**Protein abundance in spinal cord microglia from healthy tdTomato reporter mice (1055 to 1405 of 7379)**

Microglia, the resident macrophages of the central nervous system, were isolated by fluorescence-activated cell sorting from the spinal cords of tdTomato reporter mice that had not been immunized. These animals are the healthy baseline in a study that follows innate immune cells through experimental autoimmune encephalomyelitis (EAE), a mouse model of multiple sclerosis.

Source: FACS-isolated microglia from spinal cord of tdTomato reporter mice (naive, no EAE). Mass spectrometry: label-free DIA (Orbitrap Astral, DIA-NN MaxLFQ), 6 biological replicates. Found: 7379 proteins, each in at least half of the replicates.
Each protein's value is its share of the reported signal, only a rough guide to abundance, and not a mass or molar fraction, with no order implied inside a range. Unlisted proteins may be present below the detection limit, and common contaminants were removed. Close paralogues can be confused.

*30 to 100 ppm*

| Gene name | Accession | Name |
| --- | --- | --- |
| Abce1 | P61222 | ATP-binding cassette sub-family E member 1 |
| Abcf1 | Q6P542 | ATP-binding cassette sub-family F member 1 |
| Abi3 | Q8BYZ1 | ABI gene family member 3 |
| Acaa2 | Q8BWT1 | 3-ketoacyl-CoA thiolase, mitochondrial |
| Acad9 | Q8JZN5 | Complex I assembly factor ACAD9, mitochondrial |
| Acadm | P45952 | Medium-chain specific acyl-CoA dehydrogenase, mitochondrial |
| Acadsb | Q9DBL1 | Short/branched chain specific acyl-CoA dehydrogenase, mitochondrial |
| Acadvl | P50544 | Very long-chain specific acyl-CoA dehydrogenase, mitochondrial |
| Acbd3 | Q8BMP6 | Golgi resident protein GCP60 |
| Acot9 | Q9R0X4 | Acyl-coenzyme A thioesterase 9, mitochondrial |
| Acp2 | P24638 | Lysosomal acid phosphatase |
| Acsl1 | P41216 | Long-chain-fatty-acid--CoA ligase 1 |
| Acss1 | Q99NB1 | Acetyl-coenzyme A synthetase 2-like, mitochondrial |
| Actn1 | Q7TPR4 | Alpha-actinin-1 |
| Adap2 | Q8R2V5 | Arf-GAP with dual PH domain-containing protein 2 |
| Adnp | Q9Z103 | Activity-dependent neuroprotector homeobox protein |
| Adprs | Q8CG72 | ADP-ribosylhydrolase ARH3 |
| Afm | O89020 | Afamin |
| Agpat3 | Q9D517 | 1-acyl-sn-glycerol-3-phosphate acyltransferase gamma |
| Agps | Q8C0I1 | Alkyldihydroxyacetonephosphate synthase, peroxisomal |
| Ahsg | P29699 | Alpha-2-HS-glycoprotein |
| Aifm1 | Q9Z0X1 | Apoptosis-inducing factor 1, mitochondrial |
| Ak1 | Q9R0Y5 | Adenylate kinase isoenzyme 1 |
| Akt1 | P31750 | RAC-alpha serine/threonine-protein kinase |
| Aldh6a1 | Q9EQ20 | Methylmalonate-semialdehyde/malonate-semialdehyde dehydrogenase [acylating], mitochondrial |
| Aldh7a1 | Q9DBF1 | Alpha-aminoadipic semialdehyde dehydrogenase |
| Alg5 | Q9DB25 | Dolichyl-phosphate beta-glucosyltransferase |
| Ankfy1 | Q810B6 | Rabankyrin-5 |
| Ankrd44 | B2RXR6 | Serine/threonine-protein phosphatase 6 regulatory ankyrin repeat subunit B |
| Ap1g1 | P22892 | AP-1 complex subunit gamma-1 |
| Ap3m2 | Q8R2R9 | AP-3 complex subunit mu-2 |
| Apeh | Q8R146 | Acylamino-acid-releasing enzyme |
| Apmap | Q9D7N9 | Adipocyte plasma membrane-associated protein |
| Aprt | P08030 | Adenine phosphoribosyltransferase |
| Arhgap1 | Q5FWK3 | Rho GTPase-activating protein 1 |
| Arhgap27 | A2AB59 | Rho GTPase-activating protein 27 |
| Arl1 | P61211 | ADP-ribosylation factor-like protein 1 |
| Ass1 | P16460 | Argininosuccinate synthase |
| Atl3 | Q91YH5 | Atlastin-3 |
| Atp1b3 | P97370 | Sodium/potassium-transporting ATPase subunit beta-3 |
| Atp2a3 | Q64518 | Sarcoplasmic/endoplasmic reticulum calcium ATPase 3 |
| Atp5f1e | P56382 | ATP synthase F(1) complex subunit epsilon, mitochondrial |
| Atp5me | Q06185 | ATP synthase F(0) complex subunit e, mitochondrial |
| Atp5mk | Q78IK2 | ATP synthase F(0) complex subunit k, mitochondrial |
| Atp8a1 | P70704 | Phospholipid-transporting ATPase IA |
| Atp8a2 | P98200 | Phospholipid-transporting ATPase IB |
| Auh | Q9JLZ3 | Methylglutaconyl-CoA hydratase, mitochondrial |
| Baz1b | Q9Z277 | Tyrosine-protein kinase BAZ1B |
| Bcap29 | Q61334 | B-cell receptor-associated protein 29 |
| Brcc3 | P46737 | Lys-63-specific deubiquitinase BRCC36 |
| Brd4 | Q9ESU6 | Bromodomain-containing protein 4 |
| Bscl2 | Q9Z2E9 | Seipin |
| Cactin | Q9CS00 | Splicing factor Cactin |
| Camk1d | Q8BW96 | Calcium/calmodulin-dependent protein kinase type 1D |
| Casp1 | P29452 | Caspase-1 |
| Casp3 | P70677 | Caspase-3 |
| Casp8 | O89110 | Caspase-8 |
| Cbr1 | P48758 | Carbonyl reductase [NADPH] 1 |
| Ccar2 | Q8VDP4 | Cell cycle and apoptosis regulator protein 2 |
| Cd9 | P40240 | CD9 antigen |
| Cdc37 | Q61081 | Hsp90 co-chaperone Cdc37 |
| Cdc5l | Q6A068 | Cell division cycle 5-like protein |
| Cdipt | Q8VDP6 | CDP-diacylglycerol--inositol 3-phosphatidyltransferase |
| Cdkn2aip | Q8BI72 | CDKN2A-interacting protein |
| Cept1 | Q8BGS7 | Choline/ethanolaminephosphotransferase 1 |
| Chlsn | Q9CXL3 | Cholesin |
| Cisd2 | Q9CQB5 | CDGSH iron-sulfur domain-containing protein 2 |
| Cmpk1 | Q9DBP5 | UMP-CMP kinase |
| Cnot1 | Q6ZQ08 | CCR4-NOT transcription complex subunit 1 |
| Comtd1 | Q8BIG7 | Catechol O-methyltransferase domain-containing protein 1 |
| Cops3 | O88543 | COP9 signalosome complex subunit 3 |
| Copz1 | P61924 | Coatomer subunit zeta-1 |
| Cox5b | P19536 | Cytochrome c oxidase subunit 5B, mitochondrial |
| Cpne1 | Q8C166 | Copine-1 |
| Cpsf2 | O35218 | Cleavage and polyadenylation specificity factor subunit 2 |
| Cpsf6 | Q6NVF9 | Cleavage and polyadenylation specificity factor subunit 6 |
| Cpsf7 | Q8BTV2 | Cleavage and polyadenylation specificity factor subunit 7 |
| Cpt2 | P52825 | Carnitine O-palmitoyltransferase 2, mitochondrial |
| Creld2 | Q9CYA0 | Protein disulfide isomerase Creld2 |
| Cryz | P47199 | Quinone oxidoreductase |
| Cryzl2 | Q3UNZ8 | Quinone oxidoreductase-like protein 2 |
| Csad | Q9DBE0 | Cysteine sulfinic acid decarboxylase |
| Csnk2a1 | Q60737 | Casein kinase II subunit alpha |
| Cstf3 | Q99LI7 | Cleavage stimulation factor subunit 3 |
| Ctnnbl1 | Q9CWL8 | Beta-catenin-like protein 1 |
| Cul1 | Q9WTX6 | Cullin-1 |
| Cyb5a | P56395 | Cytochrome b5 |
| Cyb5r1 | Q9DB73 | NADH-cytochrome b5 reductase 1 |
| Cyc1 | Q9D0M3 | Cytochrome c1, heme protein, mitochondrial |
| Cyth4 | Q80YW0 | Cytohesin-4 |
| Daglb | Q91WC9 | Diacylglycerol lipase-beta |
| Dazap1 | Q9JII5 | DAZ-associated protein 1 |
| Dbnl | Q62418 | Drebrin-like protein |
| Dcps | Q9DAR7 | m7GpppX diphosphatase |
| Dcxr | Q91X52 | L-xylulose reductase |
| Ddx19a | Q61655 | ATP-dependent RNA helicase DDX19A |
| Ddx39a | Q8VDW0 | ATP-dependent RNA helicase DDX39A |
| Ddx42 | Q810A7 | ATP-dependent RNA helicase DDX42 |
| Dguok | Q9QX60 | Deoxyguanosine kinase, mitochondrial |
| Dhcr7 | O88455 | 7-dehydrocholesterol reductase |
| Dhrs7 | Q9CXR1 | Dehydrogenase/reductase SDR family member 7 |
| Dis3 | Q9CSH3 | Exosome complex exonuclease RRP44 |
| Dlat | Q8BMF4 | Dihydrolipoyllysine-residue acetyltransferase component of pyruvate dehydrogenase complex, mitochondrial |
| Dld | O08749 | Dihydrolipoyl dehydrogenase, mitochondrial |
| Dlst | Q9D2G2 | Dihydrolipoyllysine-residue succinyltransferase component of 2-oxoglutarate dehydrogenase complex, mitochondrial |
| Dnajb11 | Q99KV1 | DnaJ homolog subfamily B member 11 |
| Dock8 | Q8C147 | Dedicator of cytokinesis protein 8 |
| Dynll1 | P63168 | Dynein light chain 1, cytoplasmic |
| Eea1 | Q8BL66 | Early endosome antigen 1 |
| Eef1b | O70251 | Elongation factor 1-beta |
| Eif2s2 | Q99L45 | Eukaryotic translation initiation factor 2 subunit 2 |
| Eif3e | P60229 | Eukaryotic translation initiation factor 3 subunit E |
| Eif3h | Q91WK2 | Eukaryotic translation initiation factor 3 subunit H |
| Eif4e | P63073 | Eukaryotic translation initiation factor 4E |
| Eif4g3 | Q80XI3 | Eukaryotic translation initiation factor 4 gamma 3 |
| Emc1 | Q8C7X2 | ER membrane protein complex subunit 1 |
| Emc2 | Q9CRD2 | ER membrane protein complex subunit 2 |
| Eml4 | Q3UMY5 | Echinoderm microtubule-associated protein-like 4 |
| Endod1 | Q8C522 | Endonuclease domain-containing 1 protein |
| Enoph1 | Q8BGB7 | Enolase-phosphatase E1 |
| Ep400 | Q8CHI8 | E1A-binding protein p400 |
| Ephx1 | Q9D379 | Epoxide hydrolase 1 |
| Ergic1 | Q9DC16 | Endoplasmic reticulum-Golgi intermediate compartment protein 1 |
| Ergic3 | Q9CQE7 | Endoplasmic reticulum-Golgi intermediate compartment protein 3 |
| Esyt1 | Q3U7R1 | Extended synaptotagmin-1 |
| Etfdh | Q921G7 | Electron transfer flavoprotein-ubiquinone oxidoreductase, mitochondrial |
| Evl | P70429 | Ena/VASP-like protein |
| Ewsr1 | Q61545 | RNA-binding protein EWS |
| Exosc4 | Q921I9 | Exosome complex component RRP41 |
| Extl2 | Q9ES89 | Exostosin-like 2 |
| Fkbp5 | Q64378 | Peptidyl-prolyl cis-trans isomerase FKBP5 |
| Frg1 | P97376 | Protein FRG1 |
| Fxr1 | Q61584 | RNA-binding protein FXR1 |
| G3bp1 | P97855 | Ras GTPase-activating protein-binding protein 1 |
| Gabpa | Q00422 | GA-binding protein alpha chain |
| Galm | Q8K157 | Galactose mutarotase |
| Ganc | Q8BVW0 | Neutral alpha-glucosidase C |
| Gatd3 | Q9D172 | Glutamine amidotransferase-like class 1 domain-containing protein 3, mitochondrial |
| Gbp2 | Q9Z0E6 | Guanylate-binding protein 2 |
| Get3 | O54984 | ATPase GET3 |
| Gfus | P23591 | GDP-L-fucose synthase |
| Glul | P15105 | Glutamine synthetase |
| Gmps | Q3THK7 | GMP synthase [glutamine-hydrolyzing] |
| Gnaq | P21279 | Guanine nucleotide-binding protein G(q) subunit alpha |
| Got1 | P05201 | Aspartate aminotransferase, cytoplasmic |
| Gpx1 | P11352 | Glutathione peroxidase 1 |
| Gstm5 | P48774 | Glutathione S-transferase Mu 5 |
| Gsto1 | O09131 | Glutathione S-transferase omega-1 |
| Gyg1 | Q9R062 | Glycogenin-1 |
| H2-T23 | P06339 | H-2 class I histocompatibility antigen, D-37 alpha chain |
| Hacd3 | Q8K2C9 | Very-long-chain (3R)-3-hydroxyacyl-CoA dehydratase 3 |
| Hdgfl2 | Q3UMU9 | Hepatoma-derived growth factor-related protein 2 |
| Hebp1 | Q9R257 | Heme-binding protein 1 |
| Hint1 | P70349 | Adenosine 5'-monophosphoramidase HINT1 |
| Hltf | Q6PCN7 | Helicase-like transcription factor |
| Hm13 | Q9D8V0 | Signal peptide peptidase |
| Hmga1 | P17095 | High mobility group protein HMG-I/HMG-Y |
| Hsd17b8 | P50171 | (3R)-3-hydroxyacyl-CoA dehydrogenase |
| Hsdl1 | Q8BTX9 | Inactive hydroxysteroid dehydrogenase-like protein 1 |
| Huwe1 | Q7TMY8 | E3 ubiquitin-protein ligase HUWE1 |
| Hvcn1 | Q3U2S8 | Voltage-gated hydrogen channel 1 |
| Idh3a | Q9D6R2 | Isocitrate dehydrogenase [NAD] subunit alpha, mitochondrial |
| Ikbkb | O88351 | Inhibitor of nuclear factor kappa-B kinase subunit beta |
| Ikzf1 | Q03267 | DNA-binding protein Ikaros |
| Immt | Q8CAQ8 | MICOS complex subunit Mic60 |
| Itga6 | Q61739 | Integrin alpha-6 |
| Kdm5a | Q3UXZ9 | Lysine-specific demethylase 5A |
| Kif2a | P28740 | Kinesin-like protein KIF2A |
| Kng1 | O08677 | Kininogen-1 |
| Lactb | Q9EP89 | Serine beta-lactamase-like protein LACTB, mitochondrial |
| Letm1 | Q9Z2I0 | Mitochondrial proton/calcium exchanger protein |
| Lrpprc | Q6PB66 | Leucine-rich PPR motif-containing protein, mitochondrial |
| Luc7l3 | Q5SUF2 | Luc7-like protein 3 |
| Maoa | Q64133 | Amine oxidase [flavin-containing] A |
| Map1s | Q8C052 | Microtubule-associated protein 1S |
| Mfn2 | Q80U63 | Mitofusin-2 |
| Mmtag2 | Q99LX5 | Multiple myeloma tumor-associated protein 2 homolog |
| Mndal | D0QMC3 | Myeloid cell nuclear differentiation antigen-like protein |
| Mpi | Q924M7 | Mannose-6-phosphate isomerase |
| Mtap | Q9CQ65 | S-methyl-5'-thioadenosine phosphorylase |
| Mtch1 | Q791T5 | Mitochondrial carrier homolog 1 |
| Mthfd1 | Q922D8 | C-1-tetrahydrofolate synthase, cytoplasmic |
| Mtpn | P62774 | Myotrophin |
| Nans | Q99J77 | N-acetylneuraminate-9-phosphate synthase |
| Ncbp1 | Q3UYV9 | Nuclear cap-binding protein subunit 1 |
| Ncbp3 | Q8BZR9 | Nuclear cap-binding protein subunit 3 |
| Nceh1 | Q8BLF1 | Neutral cholesterol ester hydrolase 1 |
| Ndufa10 | Q99LC3 | NADH dehydrogenase [ubiquinone] 1 alpha subcomplex subunit 10, mitochondrial |
| Ndufa12 | Q7TMF3 | NADH dehydrogenase [ubiquinone] 1 alpha subcomplex subunit 12 |
| Ndufa4 | Q62425 | Cytochrome c oxidase subunit NDUFA4 |
| Ndufb11 | O09111 | NADH dehydrogenase [ubiquinone] 1 beta subcomplex subunit 11, mitochondrial |
| Ndufb6 | Q3UIU2 | NADH dehydrogenase [ubiquinone] 1 beta subcomplex subunit 6 |
| Ndufs7 | Q9DC70 | NADH dehydrogenase [ubiquinone] iron-sulfur protein 7, mitochondrial |
| Nfatc2 | Q60591 | Nuclear factor of activated T-cells, cytoplasmic 2 |
| Nhlrc2 | Q8BZW8 | NHL repeat-containing protein 2 |
| Nme2 | Q01768 | Nucleoside diphosphate kinase B |
| Nolc1 | E9Q5C9 | Nucleolar and coiled-body phosphoprotein 1 |
| Nomo1 | Q6GQT9 | BOS complex subunit NOMO1 |
| Npc1 | O35604 | NPC intracellular cholesterol transporter 1 |
| Nploc4 | P60670 | Nuclear protein localization protein 4 homolog |
| Nup155 | Q99P88 | Nuclear pore complex protein Nup155 |
| Nup88 | Q8CEC0 | Nuclear pore complex protein Nup88 |
| Oat | P29758 | Ornithine aminotransferase, mitochondrial |
| P2ry13 | Q9D8I2 | P2Y purinoceptor 13 |
| Pak2 | Q8CIN4 | Serine/threonine-protein kinase PAK 2 |
| Papss1 | Q60967 | Bifunctional 3'-phosphoadenosine 5'-phosphosulfate synthase 1 |
| Parn | Q8VDG3 | Poly(A)-specific ribonuclease PARN |
| Pbrm1 | Q8BSQ9 | Protein polybromo-1 |
| Pccb | Q99MN9 | Propionyl-CoA carboxylase beta chain, mitochondrial |
| Pcid2 | Q8BFV2 | PCI domain-containing protein 2 |
| Pea15 | Q62048 | Astrocytic phosphoprotein PEA-15 |
| Pebp1 | P70296 | Phosphatidylethanolamine-binding protein 1 |
| Pfas | Q5SUR0 | Phosphoribosylformylglycinamidine synthase |
| Pgm3 | Q9CYR6 | Phosphoacetylglucosamine mutase |
| Polr2a | P08775 | DNA-directed RNA polymerase II subunit RPB1 |
| Polr2b | Q8CFI7 | DNA-directed RNA polymerase II subunit RPB2 |
| Polr2e | Q80UW8 | DNA-directed RNA polymerases I, II, and III subunit RPABC1 |
| Polr2h | Q923G2 | DNA-directed RNA polymerases I, II, and III subunit RPABC3 |
| Por | P37040 | NADPH--cytochrome P450 reductase |
| Ppig | A2AR02 | Peptidyl-prolyl cis-trans isomerase G |
| Ppil2 | Q9D787 | RING-type E3 ubiquitin-protein ligase PPIL2 |
| Ppil4 | Q9CXG3 | Peptidyl-prolyl cis-trans isomerase-like 4 |
| Ppm1f | Q8CGA0 | Protein phosphatase 1F |
| Ppp1r9b | Q6R891 | Neurabin-2 |
| Ppp2r2a | Q6P1F6 | Serine/threonine-protein phosphatase 2A 55 kDa regulatory subunit B alpha isoform |
| Preb | Q9WUQ2 | Guanine nucleotide-exchange factor SEC12 |
| Prep | Q9QUR6 | Prolyl endopeptidase |
| Prex1 | Q69ZK0 | Phosphatidylinositol 3,4,5-trisphosphate-dependent Rac exchanger 1 protein |
| Prkaca | P05132 | cAMP-dependent protein kinase catalytic subunit alpha |
| Prkar1a | Q9DBC7 | cAMP-dependent protein kinase type I-alpha regulatory subunit |
| Prkar2a | P12367 | cAMP-dependent protein kinase type II-alpha regulatory subunit |
| Prpf31 | Q8CCF0 | U4/U6 small nuclear ribonucleoprotein Prp31 |
| Prpf38b | Q80SY5 | Pre-mRNA-splicing factor 38B |
| Prpf4 | Q9DAW6 | U4/U6 small nuclear ribonucleoprotein Prp4 |
| Psmc3 | O88685 | 26S proteasome regulatory subunit 6A |
| Psmd14 | O35593 | 26S proteasome non-ATPase regulatory subunit 14 |
| Psmd5 | Q8BJY1 | 26S proteasome non-ATPase regulatory subunit 5 |
| Psmd6 | Q99JI4 | 26S proteasome non-ATPase regulatory subunit 6 |
| Psmd7 | P26516 | 26S proteasome non-ATPase regulatory subunit 7 |
| Ptgds | O09114 | Prostaglandin-H2 D-isomerase |
| Ptgr1 | Q91YR9 | Prostaglandin reductase 1 |
| Ptpn23 | Q6PB44 | Tyrosine-protein phosphatase non-receptor type 23 |
| QNG1 | G3X8U3 | Queuosine 5'-phosphate N-glycosylase/hydrolase |
| Rab31 | Q921E2 | Ras-related protein Rab-31 |
| Rab3d | P35276 | Ras-related protein Rab-3D |
| Rab4b | Q91ZR1 | Ras-related protein Rab-4B |
| Rab6b | P61294 | Ras-related protein Rab-6B |
| Ranbp2 | Q9ERU9 | E3 SUMO-protein ligase RanBP2 |
| Rars1 | Q9D0I9 | Arginine--tRNA ligase, cytoplasmic |
| Rbbp9 | O88851 | Serine hydrolase RBBP9 |
| Rbm17 | Q8JZX4 | Splicing factor 45 |
| Rbm3 | O89086 | RNA-binding protein 3 |
| Rbm8a | Q9CWZ3 | RNA-binding protein 8A |
| Recql | Q9Z129 | ATP-dependent DNA helicase Q1 |
| Rer1 | Q9CQU3 | Protein RER1 |
| Rhob | P62746 | Rho-related GTP-binding protein RhoB |
| Rigi | Q6Q899 | Antiviral innate immune response receptor RIG-I |
| Rps12 | P63323 | Small ribosomal subunit protein eS12 |
| Rps15 | P62843 | Small ribosomal subunit protein uS19 |
| Rps19 | Q9CZX8 | Small ribosomal subunit protein eS19 |
| Rps27l | Q6ZWY3 | Small ribosomal subunit protein eS27-like |
| Rps28 | P62858 | Small ribosomal subunit protein eS28 |
| Rps6ka3 | P18654 | Ribosomal protein S6 kinase alpha-3 |
| Rraga | Q80X95 | Ras-related GTP-binding protein A |
| Rragc | Q99K70 | Ras-related GTP-binding protein C |
| Safb2 | Q80YR5 | Scaffold attachment factor B2 |
| Samm50 | Q8BGH2 | Sorting and assembly machinery component 50 homolog |
| Scamp1 | Q8K021 | Secretory carrier-associated membrane protein 1 |
| Scamp3 | O35609 | Secretory carrier-associated membrane protein 3 |
| Sec13 | Q9D1M0 | Protein SEC13 homolog |
| Sec23a | Q01405 | Protein transport protein Sec23A |
| Sec23b | Q9D662 | Protein transport protein Sec23B |
| Septin6 | Q9R1T4 | Septin-6 |
| Sf3a1 | Q8K4Z5 | Splicing factor 3A subunit 1 |
| Sf3b2 | Q3UJB0 | Splicing factor 3B subunit 2 |
| Sfxn5 | Q925N0 | Sideroflexin-5 |
| Shmt2 | Q9CZN7 | Serine hydroxymethyltransferase, mitochondrial |
| Slc12a9 | Q99MR3 | Solute carrier family 12 member 9 |
| Slc35b2 | Q91ZN5 | Adenosine 3'-phospho 5'-phosphosulfate transporter 1 |
| Sltm | Q8CH25 | SAFB-like transcription modulator |
| Smad2 | Q62432 | Mothers against decapentaplegic homolog 2 |
| Smarcb1 | Q9Z0H3 | SWI/SNF-related matrix-associated actin-dependent regulator of chromatin subfamily B member 1 |
| Smarcc2 | Q6PDG5 | SWI/SNF complex subunit SMARCC2 |
| Smarcd2 | Q99JR8 | SWI/SNF-related matrix-associated actin-dependent regulator of chromatin subfamily D member 2 |
| Smchd1 | Q6P5D8 | Structural maintenance of chromosomes flexible hinge domain-containing protein 1 |
| Snap23 | O09044 | Synaptosomal-associated protein 23 |
| Snf8 | Q9CZ28 | Vacuolar-sorting protein SNF8 |
| Snx1 | Q9WV80 | Sorting nexin-1 |
| Snx17 | Q8BVL3 | Sorting nexin-17 |
| Snx18 | Q91ZR2 | Sorting nexin-18 |
| Snx27 | Q3UHD6 | Sorting nexin-27 |
| Sod2 | P09671 | Superoxide dismutase [Mn], mitochondrial |
| Son | Q9QX47 | Protein SON |
| Spcs1 | Q9D958 | Signal peptidase complex subunit 1 |
| Srm | Q64674 | Spermidine synthase |
| Srp54 | P14576 | Signal recognition particle subunit SRP54 |
| Srprb | P47758 | Signal recognition particle receptor subunit beta |
| Srsf9 | Q9D0B0 | Serine/arginine-rich splicing factor 9 |
| St3gal6 | Q8VIB3 | Type 2 lactosamine alpha-2,3-sialyltransferase |
| Stag1 | Q9D3E6 | Cohesin subunit SA-1 |
| Stt3b | Q3TDQ1 | Dolichyl-diphosphooligosaccharide--protein glycosyltransferase subunit STT3B |
| Syngr2 | O55101 | Synaptogyrin-2 |
| Synj1 | Q8CHC4 | Synaptojanin-1 |
| Taf5 | Q8C092 | Transcription initiation factor TFIID subunit 5 |
| Tbc1d13 | Q8R3D1 | TBC1 domain family member 13 |
| Tbcb | Q9D1E6 | Tubulin-folding cofactor B |
| Tbl1xr1 | Q8BHJ5 | F-box-like/WD repeat-containing protein TBL1XR1 |
| Tcerg1 | Q8CGF7 | Transcription elongation regulator 1 |
| Tgfbr1 | Q64729 | TGF-beta receptor type-1 |
| Thada | A8C756 | tRNA (32-2'-O)-methyltransferase regulator THADA |
| Thop1 | Q8C1A5 | Thimet oligopeptidase |
| Timm44 | O35857 | Mitochondrial import inner membrane translocase subunit TIM44 |
| Tjp1 | P39447 | Tight junction protein 1 |
| Tm9sf3 | Q9ET30 | Transmembrane 9 superfamily member 3 |
| Tm9sf4 | Q8BH24 | Transmembrane 9 superfamily member 4 |
| Tmcc3 | Q8R310 | Transmembrane and coiled-coil domain protein 3 |
| Tmem30a | Q8VEK0 | Cell cycle control protein 50A |
| Tmem33 | Q9CR67 | Transmembrane protein 33 |
| Toe1 | Q9D2E2 | Target of EGR1 protein 1 |
| Tp53bp1 | P70399 | TP53-binding protein 1 |
| Tra2a | Q6PFR5 | Transformer-2 protein homolog alpha |
| Trappc3 | O55013 | Trafficking protein particle complex subunit 3 |
| Trmt2a | Q8BNV1 | tRNA (uracil-5-)-methyltransferase homolog A |
| Trmt6 | Q8CE96 | tRNA (adenine(58)-N(1))-methyltransferase non-catalytic subunit TRM6 |
| Tspan31 | Q9CQ88 | Tetraspanin-31 |
| Tspo | P50637 | Translocator protein |
| Txnl1 | Q8CDN6 | Thioredoxin-like protein 1 |
| Uap1l1 | Q3TW96 | UDP-N-acetylhexosamine pyrophosphorylase-like protein 1 |
| Ubash3b | Q8BGG7 | Ubiquitin-associated and SH3 domain-containing protein B |
| Ube2d3 | P61079 | Ubiquitin-conjugating enzyme E2 D3 |
| Ube2v2 | Q9D2M8 | Ubiquitin-conjugating enzyme E2 variant 2 |
| Uevld | Q3U1V6 | Ubiquitin-conjugating enzyme E2 variant 3 |
| Ugp2 | Q91ZJ5 | UTP--glucose-1-phosphate uridylyltransferase |
| Umps | P13439 | Uridine 5'-monophosphate synthase |
| Upf1 | Q9EPU0 | Regulator of nonsense transcripts 1 |
| Uqcr10 | Q8R1I1 | Cytochrome b-c1 complex subunit 9 |
| Usp39 | Q3TIX9 | Ubiquitin carboxyl-terminal hydrolase 39 |
| Vat1 | Q62465 | Synaptic vesicle membrane protein VAT-1 homolog |
| Vps18 | Q8R307 | Vacuolar protein sorting-associated protein 18 homolog |
| Vps26c | O35075 | Vacuolar protein sorting-associated protein 26C |
| Vps28 | Q9D1C8 | Vacuolar protein sorting-associated protein 28 homolog |
| Wars1 | P32921 | Tryptophan--tRNA ligase, cytoplasmic |
| Wdr82 | Q8BFQ4 | WD repeat-containing protein 82 |
| Yars1 | Q91WQ3 | Tyrosine--tRNA ligase, cytoplasmic |
| Ythdc1 | E9Q5K9 | YTH domain-containing protein 1 |
| Ythdf3 | Q8BYK6 | YTH domain-containing family protein 3 |
| Zc3h4 | Q6ZPZ3 | Zinc finger CCCH domain-containing protein 4 |
| Zfr | O88532 | Zinc finger RNA-binding protein |
| Zmpste24 | Q80W54 | CAAX prenyl protease 1 homolog |
| Znf22 | Q9ERU3 | Zinc finger protein 22 |
| Znf512 | Q69Z99 | Zinc finger protein 512 |